Chromosome 7 C1orf116 homolog (C7H1orf116) in Canis lupus [E2R2G0]

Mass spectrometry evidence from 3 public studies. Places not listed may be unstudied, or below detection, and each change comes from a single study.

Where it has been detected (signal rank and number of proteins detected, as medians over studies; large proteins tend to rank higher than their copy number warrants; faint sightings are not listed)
mammary tumor; #1300 of 2000 (1 study)

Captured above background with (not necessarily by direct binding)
OSBP-TurboID vs wild-type cells without TurboID, in streptavidin pull-downs from canine MDCK cells stably expressing OSBP-TurboID-HA vs streptavidin pull-downs from wild-type canine MDCK cells without TurboID: quantified only in DMSO (n=3)
Pals1-APEX2-EGFP with H2O2 (0 min) vs no-peroxide control, in streptavidin pull-downs of APEX2 proximity-labelled proteins from MDCK-II cells: 11-fold (n=3)
Pals1-APEX2-EGFP (0 min) vs NES-APEX2 control, in streptavidin pull-downs of APEX2 proximity-labelled proteins from MDCK-II cells: 2.8-fold (n=4)